== grg-1 – Glucose-repressible gene protein, Neurospora crassa ==

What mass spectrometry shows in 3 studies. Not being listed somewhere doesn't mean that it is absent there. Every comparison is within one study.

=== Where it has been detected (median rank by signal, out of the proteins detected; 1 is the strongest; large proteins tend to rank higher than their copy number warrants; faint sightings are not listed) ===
  conidia  no. 420 of 3600 (1 study)
  cultured cells  no. 1100 of 3200 (2 studies, 1100 to 1200)
  mycelium  no. 1700 of 3600 (1 study)